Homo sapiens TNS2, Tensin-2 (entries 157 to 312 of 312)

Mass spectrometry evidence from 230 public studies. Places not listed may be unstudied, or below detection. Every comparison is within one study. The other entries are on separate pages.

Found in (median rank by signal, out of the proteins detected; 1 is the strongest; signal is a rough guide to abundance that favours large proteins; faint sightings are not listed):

- SK-MEL-28 cells — rank 7200 of 11000 (1 study)
- LS180 cells — rank 7200 of 11000 (1 study)

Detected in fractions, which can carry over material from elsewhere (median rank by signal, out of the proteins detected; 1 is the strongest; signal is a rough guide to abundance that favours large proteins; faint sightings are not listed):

- cerebral cortex, microvessels — rank 230 of 6100 (1 study)
- brain microvessels, microvessels — rank 320 of 1600 (1 study)
- angular gyrus, sarkosyl-insoluble fraction — rank 900 of 7500 (1 study)
- glomerulus, cellular fraction — rank 540 of 2300 (1 study)
- fibroblasts, organelles — rank 1700 of 6700 (1 study)
- fibroblasts, organelles (Homo sapiens with Murine respirovirus) — rank 1700 of 6700 (1 study)
- fibroblasts, nucleus — rank 2000 of 6600 (1 study)

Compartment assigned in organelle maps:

- nucleus (UniProt gives cell junction and focal adhesion) — U2OS cells

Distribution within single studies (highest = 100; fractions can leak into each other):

- thyroid cancer cells 100, biliary tract cancer cell lines 51, soft tissue cancer cell lines 35, central nervous system cancer cell lines 31, down to haematopoietic and lymphoid cancer cell lines 10
- HCC1569 cells 100, LCC2 cells 85, SK-BR-3 cells 57, HCC1187 cells 39, down to HCC1954 cells 29
- T47D cells 100, MDA-MB-157 cells 73, CAL-51 cells 53, HCC38 cells 38, down to SUM149PT cells 29
- hepatocytes 100, liver sinusoidal endothelial cells 53, Kupffer cells 9, hepatic stellate cells 8
- skull 100, vertebra 35, pelvis 19
- white adipose tissue 100, stromal vascular fraction 81, adipocytes 36

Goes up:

- 6 Gy irradiation (48 h) vs untreated, in PBRM1 knockout cells [human 1BR3-hTERT immortalized fibroblasts]: 1.6x (n=2)
- BRAF-inhibitor-resistant A375R vs parental A375, both DMSO-treated [BRAF-inhibitor-resistant human A375R melanoma cells selected with PLX4032 vs human A375 melanoma cells]: 2.6x (n=4)
- osteogenic induction for 14 days vs growth medium (day 0), mock control cells [human ASC/TERT1 adipose-derived mesenchymal stem cells carrying an empty vector]: 3.3x (n=3)
- osteogenic induction for 14 days vs growth medium (day 0), control shRNA cells [human ASC/TERT1 adipose-derived mesenchymal stem cells carrying a control shRNA vector]: 3.2x (n=3)
- CD44 siRNA knockdown vs control [human Hs578T breast cancer cells]: 1.3x (n=3)
- iPSC-derived endothelial cells (day 21) vs undifferentiated iPSCs [human iPSC-derived endothelial cells vs human induced pluripotent stem cells]: quantified only in iEC (n=3)
- chronic BRAF-inhibitor resistant vs parental, both DMSO-treated [human K029A melanoma cells]: 4.3x (n=3)
- severe alcohol-related hepatitis vs healthy liver [RIPA-soluble protein fraction of human liver tissue]: 2x (n=11)
- alcohol-related cirrhosis vs healthy liver [RIPA-soluble protein fraction of human liver tissue]: 1.9x (n=11)
- co-culture with neural progenitor cells vs spheroids alone [human MCF-7 breast cancer cells FACS-sorted from 3D spheroids]: 2.2x (n=4)
- day 2 vs day 0 of adipogenic induction, no inhibitor [human mesenchymal stem cells during induced adipogenic differentiation]: 1.8x (n=3)
- CTCF degradation by IAA (48 h) vs untreated [human SEM B-cell acute lymphoblastic leukemia cells carrying an auxin-inducible degron on CTCF]: 1.5x (n=3)
- semantic dementia vs non-demented controls [laser-microdissected grey matter of temporal cortex from human post-mortem brain]: 1.6x (n=22)
- laminar shear stress vs static [human umbilical vein endothelial cells (HUVEC) cultured under flow or static conditions]: 2.3x (n=4)
- laminar vs oscillatory shear stress [human umbilical vein endothelial cells (HUVEC) cultured under flow or static conditions]: 1.6x (n=4)

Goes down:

- CR-1-31-B (10 nM, 36 h) vs DMSO [human A375 melanoma cells]: quantified only in A375 DMSO (n=4)
- influenza A virus infection (18 h) vs mock [human A549 cells]: 2.1x (n=3)
- SARS-CoV-2 infection (24 h) vs uninfected [human A549-ACE2 cells]: 1.4x (n=2)
- adrenocortical tumour vs normal adrenal tissue [adrenal gland tissue from children]: 2.6x (n=32)
- triple-negative breast tumor vs matched adjacent non-tumor tissue [surgically resected breast tissue from patients with triple-negative breast cancer]: 2.5x (n=9)
- development group (neonates and infants) vs children and adults [brain microvessels isolated from post-mortem human cortex]: 2.6x (n=10)
- invasive carcinoma vs FOXJ1-negative epithelium [laser-microdissected epithelial cells from human fallopian tube lesions and high-grade serous carcinoma]: 2.6x (n=6)
- CB039 (24 h) vs DMSO [human HCT-116 colon cancer cells]: 3.6x (n=4)
- doxycycline-induced SPG7 E409Q vs uninduced (DMSO) [human HEK cells with inducible His-tagged SPG7]: 1.9x (n=5)
- HCMV infection (72 h) vs mock, in wild-type cells [human HFF-1 foreskin fibroblasts]: 3.7x (n=4)
- HCMV infection (72 h) vs mock, in ZAP knockout cells [human HFF-1 foreskin fibroblasts]: 1.5x (n=4)
- vaccinia virus 12 h vs 18 h mock [human HFFF-TERT fibroblasts]: 1.4x (n=3)
- vaccinia virus 18 h vs 18 h mock [human HFFF-TERT fibroblasts]: 1.4x (n=3)
- MVA infection with cytosine arabinoside (18 h) vs mock-infected [human HFFF-TERT telomerase-immortalised foreskin fibroblasts]: 1.4x (n=2)
- NCGC-6782 (1 µM, 24 h) vs DMSO [human HT-1080 cells]: 7.1x (n=4)
- PHD2 and GSTP1 double knockout vs control [human HT29 colorectal cancer cells]: 1.7x (n=3)
- iPSC 201B7 vs parental dermal fibroblasts [human induced pluripotent stem cells 201B7 vs human dermal fibroblasts HDF1388 in culture]: 7.8x (n=3)
- aneurysm tissue without thrombus vs control aorta [infrarenal abdominal aorta tissue from human adults]: 10x (n=5)
- pitavastatin (24 h) vs DMSO, in LacZ-expressing cells [chronically BRAF-inhibitor adapted human K029A melanoma cells]: 1.4x (n=3)
- differentiation day 3 (72 h) vs proliferating myoblasts (day -1) [immortalized human KM155C25 skeletal muscle satellite cells]: 1.3x (n=3)
- differentiation day 4 (96 h) vs proliferating myoblasts (day -1) [immortalized human KM155C25 skeletal muscle satellite cells]: 1.5x (n=3)
- hepatocellular carcinoma tumor vs adjacent non-tumor tissue [liver tissue from patients with hepatocellular carcinoma]: 5.2x (n=124)
- hepatocellular carcinoma tumor vs matched adjacent non-tumor tissue [liver tissue of hepatocellular carcinoma patients]: 2.2x (n=8)
- large cell carcinoma vs adenocarcinoma [early-stage non-small cell lung cancer tumours]: 1.4x (n=22)
- cisplatin-resistant vs cisplatin-sensitive [human MDA-MB-231 triple-negative breast cancer cells]: 1.8x (n=3)
- radioresistant vs parental (radiosensitive) [human MDA-MB-231 triple-negative breast cancer cells]: 1.9x (n=3)
- IFN-γ (24 h) vs no IFN-γ, both with negative control siRNA [human NCI-H1944 lung adenocarcinoma cells]: 1.6x (n=3)
- IFN-γ (48 h) vs no IFN-γ, both with negative control siRNA [human NCI-H1944 lung adenocarcinoma cells]: 2.6x (n=3)
- IFN-γ (24 h) vs no IFN-γ, both with PTP4A1 siRNA [human NCI-H1944 lung adenocarcinoma cells]: 1.5x (n=3)
- IFN-γ (48 h) vs no IFN-γ, both with PTP4A1 siRNA [human NCI-H1944 lung adenocarcinoma cells]: 1.8x (n=3)
- doxycycline-induced CDS2 knockout vs DMSO vehicle [human OMM2.5 uveal melanoma cells expressing Cas9 with a doxycycline-inducible CDS2 sgRNA]: 1.8x (n=3)
- rosiglitazone vs DMSO (4 days) [in vitro differentiated human SGBS adipocytes]: 1.9x (n=4)
- 10 µM TBBPA vs DMSO (4 days) [in vitro differentiated human SGBS adipocytes]: 1.8x (n=4)
- 10 µM TBBPS vs DMSO (4 days) [in vitro differentiated human SGBS adipocytes]: 2.6x (n=4)
- 10 µM TCBPA vs DMSO (4 days) [in vitro differentiated human SGBS adipocytes]: 1.8x (n=4); this study has 6 more such comparisons
- 7 days after wounding vs 1 day after wounding [full-thickness skin biopsies from leg wounds of healthy older adults]: 1.8x (n=14)
- 4 days vs 0 min of differentiation [human pluripotent stem cells differentiating into cerebral organoids]: 2.4x (n=4)
- 8 days vs 0 min of differentiation [human pluripotent stem cells differentiating into cerebral organoids]: 3.1x (n=4)
- temozolomide for 10 days vs untreated [human U251 glioblastoma cells under continuous temozolomide treatment]: 1.6x (n=5)
- temozolomide for 13 days vs untreated [human U251 glioblastoma cells under continuous temozolomide treatment]: 1.7x (n=5)
- temozolomide for 21 days vs untreated [human U251 glioblastoma cells under continuous temozolomide treatment]: 1.6x (n=5)
- EL133 vs DMSO [human U2OS cells]: 1.5x (n=4)
- 1 mM glyoxal (48 h) vs untreated [primary human umbilical vein endothelial cells (HUVEC)]: 2.1x (n=4)
- aging vs control [human WI-38 fibroblast cells]: 2.2x

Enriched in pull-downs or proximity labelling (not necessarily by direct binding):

- BirA-alpha-catenin pull-down vs BirA empty vector [streptavidin pull-downs from human HLF hepatocellular carcinoma cells expressing doxycycline-induced BirA-tagged proteins]: quantified only in BirA-CTNNA1 (n=3)
- TYK2-TurboID vs TurboID-GFP-NES, no IFN-α2 [streptavidin pull-downs of biotinylated proteins from human MRC-5/hTERT lung fibroblasts expressing TurboID fusions]: 9.5x (n=3)
- TYK2-TurboID vs TurboID-GFP-NES, both with IFN-α2 for 20 min [streptavidin pull-downs of biotinylated proteins from human MRC-5/hTERT lung fibroblasts expressing TurboID fusions]: 8.1x (n=3)
- BRCA1 lacking exon 11 pull-down vs empty vector pull-down [anti-TY-1 pull-downs from human RPE1 hTERT TP53-/- BRCA1-/- cells with dox-inducible BRCA1 constructs]: quantified only in BRCA1 delta11 (n=3)
- G3BP1-APEX vs NES-APEX pull-down, both with DMSO and arsenate stress [streptavidin pull-downs of APEX-biotinylated proteins from tetracycline-induced human U2OS cells under sodium arsenate stress]: 3x (n=3)
- G3BP1-APEX vs NES-APEX pull-down, both with QUMA-1 and arsenate stress [streptavidin pull-downs of APEX-biotinylated proteins from tetracycline-induced human U2OS cells under sodium arsenate stress]: quantified only in G3BP1-APEX QUMA-1 (n=4)
- MCL1 pull-down vs control IgG, in control siRNA cells [immunoprecipitates from human U2OS cells]: quantified only in MCL1 IP, control siRNA (n=3)
- MCL1 pull-down vs control IgG, in HUWE1 siRNA cells [immunoprecipitates from human U2OS cells]: quantified only in MCL1 IP, HUWE1 knockdown (n=3)

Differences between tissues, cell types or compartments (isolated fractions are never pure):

- primary adipocytes vs stromal vascular fraction [Homo sapiens]: 2.1x lower (n=7)
- isolated cerebral vessels vs bulk cortical tissue [cortical brain tissue of healthy adult humans]: 21x higher (n=4)
- hepatic stellate cells vs hepatocytes [Homo sapiens]: 12x lower (n=3)
- liver sinusoidal endothelial cells vs hepatocytes [Homo sapiens]: 1.9x lower (n=3)
- blood vessels vs alveoli [laser-microdissected formalin-fixed paraffin-embedded lung sections from people with idiopathic pulmonary fibrosis]: 2.7x higher (n=3)
- skull vs pelvis [Homo sapiens]: 4.2x higher (n=15)
- skull vs vertebra [Homo sapiens]: 2.8x higher (n=15)
- fibroblast-like synoviocytes vs mesenchymal stromal cells [Homo sapiens]: 5x higher (n=5)

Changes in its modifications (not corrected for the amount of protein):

- S1000 phosphorylation (Q63HR2): 10% serum (10 min) vs untreated [human cardiac myocytes (HCM) in culture]: 2x higher (n=4)
- S1000 phosphorylation (Q63HR2): 10% serum (10 min) vs untreated [human ML-1 cells]: 1.6x higher (n=4)
- S1000 phosphorylation (Q63HR2): trametinib (1 µM, 2 h) vs DMSO [human WM239a melanoma cells stably expressing BRAF V600E]: 6.4x lower (n=4)
- S1000 and/or S1003 phosphorylation (Q63HR2): Salmonella infection (30 min) vs uninfected [human HCT116 cells]: 1.5x higher (n=3)
- S1003 phosphorylation (Q63HR2): 10% serum (10 min) vs untreated [human cardiac myocytes (HCM) in culture]: 1.6x higher (n=4)
- S1003 phosphorylation (Q63HR2): 10% serum (10 min) vs untreated [human DLD-1 cells]: 4x higher (n=4)
- S1003 phosphorylation (Q63HR2): 10% serum (10 min) vs untreated [human HepG2 cells]: 1.9x higher (n=4)
- S1003 phosphorylation (Q63HR2): 10% serum (10 min) vs untreated [human MIA PaCa-2 cells]: 1.7x higher (n=4)
- S1003 phosphorylation (Q63HR2): 10% serum (10 min) vs untreated [human ML-1 cells]: 1.8x higher (n=4)
- S1003 phosphorylation (Q63HR2): 2 µM rosiglitazone vs solvent control [differentiated human SGBS adipocytes at day 12]: 2.1x lower (n=4)
- S1003 phosphorylation (Q63HR2): trametinib (1 µM, 2 h) vs DMSO [human WM239a melanoma cells stably expressing BRAF V600E]: 2x lower (n=4)
- S1096 phosphorylation (Q63HR2): 10% serum (10 min) vs untreated [human ML-1 cells]: 1.8x lower (n=4)
- S120 phosphorylation (Q63HR2): 10% serum (10 min) vs untreated [human DLD-1 cells]: 5x lower (n=4)
- S120 phosphorylation (Q63HR2): USP7 inhibitor (4 h) vs untreated [human retinal pigment epithelial cells]: 1.5x higher (n=2)
- S120 phosphorylation (Q63HR2): DYRK1B-SFB overexpression (doxycycline, 36 h) vs DYRK1B control line [human RPE1 epithelial cells]: 3.5x higher (n=2)
- S120 phosphorylation (Q63HR2): kinase-dead DYRK1A(K188R)-SFB vs wild-type DYRK1A-SFB overexpression [human RPE-1 retinal pigment epithelial cells]: 1.3x lower (n=4)
- S120 phosphorylation (Q63HR2): 2 µM rosiglitazone vs solvent control [differentiated human SGBS adipocytes at day 12]: 2.2x lower (n=4)
- S19 and/or S20 phosphorylation (Q63HR2): okadaic acid vs untreated [human retinal pigment epithelial cells]: 1.4x lower (n=3)
- S294 phosphorylation (Q63HR2): 10% serum (10 min) vs untreated [human cardiac myocytes (HCM) in culture]: 4.8x higher (n=4)
- S455 phosphorylation (Q63HR2): advanced heart failure vs non-failing control [left ventricle myocardium of adult humans]: 1.6x lower (n=8)
- S455 phosphorylation (Q63HR2): differentiated adipocytes (solvent) vs preadipocytes [differentiated human SGBS adipocytes at day 12 vs human SGBS preadipocytes]: 22x higher (n=4)
- S498 phosphorylation (Q63HR2): 10% serum (10 min) vs untreated [human cardiac myocytes (HCM) in culture]: 2.9x lower (n=4)
- S498 phosphorylation (Q63HR2): 10% serum (10 min) vs untreated [human ML-1 cells]: 2.4x lower (n=4)
- S646 phosphorylation (Q63HR2): DYRK1B-SFB overexpression (doxycycline, 36 h) vs DYRK1B control line [human RPE1 epithelial cells]: 1.7x higher (n=2)
- S648 phosphorylation (Q63HR2): 10% serum (10 min) vs untreated [human ML-1 cells]: 1.8x higher (n=4)
- S648 phosphorylation (Q63HR2): DYRK1B-SFB overexpression (doxycycline, 36 h) vs DYRK1B control line [human RPE1 epithelial cells]: 1.5x higher (n=2)
- S648 phosphorylation (Q63HR2): 2 µM rosiglitazone vs solvent control [differentiated human SGBS adipocytes at day 12]: 1.7x lower (n=4)
- S648 phosphorylation (Q63HR2): differentiated adipocytes (solvent) vs preadipocytes [differentiated human SGBS adipocytes at day 12 vs human SGBS preadipocytes]: 3.5x higher (n=4)
- S811 phosphorylation (Q63HR2): kinase-dead DYRK1A(K188R)-SFB vs wild-type DYRK1A-SFB overexpression [human RPE-1 retinal pigment epithelial cells]: 1.3x lower (n=4)
- S820 phosphorylation (Q63HR2): USP7 inhibitor (2 h) vs untreated [human retinal pigment epithelial cells]: 1.3x higher (n=3)
- S820 phosphorylation (Q63HR2): USP7 inhibitor (4 h) vs untreated [human retinal pigment epithelial cells]: 1.5x higher (n=2)
- S825 phosphorylation (Q63HR2): 10% serum (10 min) vs untreated [human ML-1 cells]: 1.8x lower (n=4)
- S825 phosphorylation (Q63HR2): DYRK1B-SFB overexpression (doxycycline, 36 h) vs DYRK1B control line [human RPE1 epithelial cells]: 2.1x higher (n=2)
- S825 phosphorylation (Q63HR2): DYRK1A(WT)-SFB overexpression vs parental [human RPE-1 retinal pigment epithelial cells]: 1.5x higher (n=4)
- S825 phosphorylation (Q63HR2): kinase-dead DYRK1A(K188R)-SFB vs wild-type DYRK1A-SFB overexpression [human RPE-1 retinal pigment epithelial cells]: 1.7x lower (n=4)
- S830 phosphorylation (Q63HR2): ionizing irradiation vs not irradiated, RICTOR knockdown [human ACHN kidney cancer cells with RICTOR shRNA]: 6.5x higher (n=4)
- S832 phosphorylation (Q63HR2): ionizing irradiation vs not irradiated, RICTOR knockdown [human ACHN kidney cancer cells with RICTOR shRNA]: 6.8x higher (n=4)
- S832 phosphorylation (Q63HR2): DYRK1B-SFB overexpression (doxycycline, 36 h) vs DYRK1B control line [human RPE1 epithelial cells]: 1.6x higher (n=2)
- S832 phosphorylation (Q63HR2): DYRK1A(WT)-SFB overexpression vs parental [human RPE-1 retinal pigment epithelial cells]: 1.9x higher (n=4)
- S832 phosphorylation (Q63HR2): kinase-dead DYRK1A(K188R)-SFB vs wild-type DYRK1A-SFB overexpression [human RPE-1 retinal pigment epithelial cells]: 2.4x lower (n=4)
- S832 phosphorylation (Q63HR2): LB-100 (4 µM, 12 h) vs untreated [human SW-480 colorectal adenocarcinoma cells]: 3x lower (n=4)
- S893 phosphorylation (Q63HR2): 10% serum (10 min) vs untreated [human BT-474 cells]: 3.9x higher (n=4)
- S893 phosphorylation (Q63HR2): 10% serum (10 min) vs untreated [human ML-1 cells]: 1.5x lower (n=4)
- S931 phosphorylation (Q63HR2): vvDD-IL2 vaccinia virus infection vs mock [human PANC-1 pancreatic carcinoma cells]: 1.7x lower (n=4)
- S931 phosphorylation (Q63HR2): USP7 inhibitor (4 h) vs untreated [human retinal pigment epithelial cells]: 1.4x higher (n=2)
- S931 phosphorylation (Q63HR2): okadaic acid vs untreated [human retinal pigment epithelial cells]: 1.3x higher (n=3)
- S931 phosphorylation (Q63HR2): DYRK1B-SFB overexpression (doxycycline, 36 h) vs DYRK1B control line [human RPE1 epithelial cells]: 2.5x higher (n=2)
- S931 phosphorylation (Q63HR2): DYRK1A(WT)-SFB overexpression vs parental [human RPE-1 retinal pigment epithelial cells]: 1.8x higher (n=4)
- S931 phosphorylation (Q63HR2): kinase-dead DYRK1A(K188R)-SFB vs wild-type DYRK1A-SFB overexpression [human RPE-1 retinal pigment epithelial cells]: 1.9x lower (n=4)
- S941 phosphorylation (Q63HR2): DYRK1B-SFB overexpression (doxycycline, 36 h) vs DYRK1B control line [human RPE1 epithelial cells]: 1.3x higher (n=2)
- S941 phosphorylation (Q63HR2): 2 µM rosiglitazone vs solvent control [differentiated human SGBS adipocytes at day 12]: 1.8x lower (n=4)
- S941 phosphorylation (Q63HR2): differentiated adipocytes (solvent) vs preadipocytes [differentiated human SGBS adipocytes at day 12 vs human SGBS preadipocytes]: quantified only in solvent (n=4)
- S972 phosphorylation (Q63HR2): 10% serum (10 min) vs untreated [human cardiac myocytes (HCM) in culture]: 23x lower (n=4)
- S972 phosphorylation (Q63HR2): 10% serum (10 min) vs untreated [human ML-1 cells]: 2.5x lower (n=4)
- T103 and/or S105 phosphorylation (Q63HR2): 2 µM rosiglitazone vs solvent control [differentiated human SGBS adipocytes at day 12]: quantified only in solvent (n=4)
- T103 and/or S105 phosphorylation (Q63HR2): differentiated adipocytes (solvent) vs preadipocytes [differentiated human SGBS adipocytes at day 12 vs human SGBS preadipocytes]: 2.3x lower (n=4)
- T1118 phosphorylation (Q63HR2): 10% serum (10 min) vs untreated [human ML-1 cells]: 1.5x higher (n=4)
- T56 phosphorylation (Q63HR2): 10% serum (10 min) vs untreated [human cardiac myocytes (HCM) in culture]: 2x lower (n=4)
- T889 phosphorylation (Q63HR2): 10% serum (10 min) vs untreated [human ML-1 cells]: 1.9x lower (n=4)
- T910 phosphorylation (Q63HR2): 10% serum (10 min) vs untreated [human cardiac myocytes (HCM) in culture]: 2.5x higher (n=4)
- T910 phosphorylation (Q63HR2): 10% serum (10 min) vs untreated [human ML-1 cells]: 1.7x higher (n=4)
- T929 phosphorylation (Q63HR2): USP7 inhibitor (4 h) vs untreated [human retinal pigment epithelial cells]: 1.5x higher (n=2)
- T929 phosphorylation (Q63HR2): okadaic acid vs untreated [human retinal pigment epithelial cells]: 2.3x higher (n=3)
- Y483 phosphorylation (Q63HR2): DYRK1A(WT)-SFB overexpression vs parental [human RPE-1 retinal pigment epithelial cells]: 1.3x higher (n=4)